## Equus caballus RBP2, Retinol binding protein 2

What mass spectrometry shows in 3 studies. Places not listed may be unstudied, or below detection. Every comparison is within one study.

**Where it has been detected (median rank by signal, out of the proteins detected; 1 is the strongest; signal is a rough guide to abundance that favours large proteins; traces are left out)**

• endometrium — #190 of 2000 (1 study)
• myofibroblasts — #400 of 3200 (1 study)
• common digital extensor tendon — #2600 of 3800 (1 study)
• superficial digital flexor tendon — #3000 of 4600 (1 study)

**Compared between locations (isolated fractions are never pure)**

• deep digital flexor tendon vs common digital extensor tendon, in Equus caballus: 1.5x lower (n=19)